Homo sapiens MPP5 (cDNA FLJ77534, highly similar to Homo sapiens membrane protein, palmitoylated 5 (MAGUK p55 subfamily member 5) (MPP5), mRNA)

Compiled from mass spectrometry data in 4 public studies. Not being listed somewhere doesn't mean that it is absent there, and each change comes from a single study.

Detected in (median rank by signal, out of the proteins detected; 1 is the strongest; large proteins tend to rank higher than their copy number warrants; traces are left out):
brain microvascular endothelial cells; rank 2800 of 4900 (1 study)
LM2 cells; rank 3900 of 7400 (1 study)
K562 cells; rank 5600 of 8100 (1 study)

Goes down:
day 59 duct-like organoids vs day 13 pancreatic progenitors [pancreatic cells differentiated in vitro from human embryonic stem cell line HUES8]: 1.4-fold (n=3)